## YSA1 – ADP-ribose diphosphatase in Candida albicans

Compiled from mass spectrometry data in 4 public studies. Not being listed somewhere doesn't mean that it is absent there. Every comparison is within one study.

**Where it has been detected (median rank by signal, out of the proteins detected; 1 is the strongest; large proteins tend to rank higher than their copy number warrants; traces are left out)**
- cultured cells — #1700 of 3600 (3 studies, 950 to 3000)
- bone marrow-derived macrophages (Mus musculus with Candida albicans) — #5700 of 9300 (1 study)

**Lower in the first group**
- Candida albicans SC5314 cells | Spider medium vs YNB minimal medium | 4-fold (n=4)